6-Biopterin

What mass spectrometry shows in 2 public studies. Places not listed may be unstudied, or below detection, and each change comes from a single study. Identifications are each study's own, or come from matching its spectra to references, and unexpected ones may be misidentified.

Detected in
cecal contents (Mus musculus) — 1 study
cecal contents (Mus musculus with Eggerthella lenta) — 1 study
large intestine contents (Mus musculus) — 1 study
large intestine contents (Mus musculus with Eggerthella lenta) — 1 study
small intestine contents (Mus musculus) — 1 study
small intestine contents (Mus musculus with Eggerthella lenta) — 1 study
small intestine lumen (microbial community with Homo sapiens) — 1 study
stool (microbial community with Homo sapiens) — 1 study